Sus scrofa XP_005664555.1 (cytochrome c oxidase subunit 6B1 isoform X1)

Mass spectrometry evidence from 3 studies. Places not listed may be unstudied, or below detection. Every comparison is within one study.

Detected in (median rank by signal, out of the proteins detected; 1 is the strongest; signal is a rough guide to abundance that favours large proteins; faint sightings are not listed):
heart; rank 110 of 1300 (2 studies, 100 to 130)
skeletal muscle (thigh); rank 200 of 1700 (1 study)
skeletal muscle (upper arm); rank 190 of 1600 (1 study)
skeletal muscle; rank 220 of 1800 (2 studies, 170 to 260)
biceps femoris muscle; rank 200 of 910 (1 study)
triceps brachii muscle; rank 210 of 950 (1 study)
muscle satellite cells; rank 1100 of 2700 (1 study)

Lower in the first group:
DMD exon 52 deletion vs wild type, younger than 1 week — skeletal muscle of domestic pigs — 1.7-fold (n=4)